## LOC107959239 – Lysosomal beta glucosidase in Gossypium hirsutum

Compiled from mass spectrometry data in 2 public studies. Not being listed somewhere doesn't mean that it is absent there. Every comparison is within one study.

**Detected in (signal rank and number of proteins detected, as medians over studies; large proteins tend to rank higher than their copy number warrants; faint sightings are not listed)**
• pollen, binucleate microspore stage	#180 of 4500 (1 study)
• mature pollen	#180 of 4400 (1 study)
• pollen	#200 of 810 (1 study)
• pollen, tetrad stage	#2300 of 4400 (1 study)
• pollen, uninucleate microspore stage	#2400 of 4400 (1 study)